# BAX – Apoptosis regulator BAX, Bos taurus

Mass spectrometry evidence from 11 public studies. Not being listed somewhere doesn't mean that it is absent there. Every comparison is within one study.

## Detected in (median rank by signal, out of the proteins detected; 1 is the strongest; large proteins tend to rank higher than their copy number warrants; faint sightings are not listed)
  blastocyst: rank 910 of 2200 (2 studies, 820 to 1000)
  MDBK cells: rank 1200 of 3100 (1 study)
  granulosa cells: rank 1400 of 4100 (1 study)
  endometrial epithelial cells: rank 910 of 1700 (1 study)
  MDBK cells (Bos taurus with Caprine alphaherpesvirus 1): rank 1300 of 3100 (1 study)
  kidney: rank 2000 of 5200 (1 study)
  testis: rank 2300 of 4400 (1 study)
  arcuate nucleus: rank 2500 of 4300 (1 study)
  myoblasts: rank 3000 of 4800 (1 study)

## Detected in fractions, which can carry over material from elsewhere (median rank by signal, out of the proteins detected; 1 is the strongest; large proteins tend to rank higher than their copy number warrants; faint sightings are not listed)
  heart, mitochondria: rank 760 of 3500 (1 study)

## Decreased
  small extracellular vesicles isolated by ultracentrifugation from foetal bovine serum | heat inactivation after EV depletion vs no heat inactivation | 2.8x (n=3)
  small extracellular vesicles isolated by ultracentrifugation from foetal bovine serum | heat inactivation after EV depletion vs heat inactivation before EV depletion | 2.1x (n=3)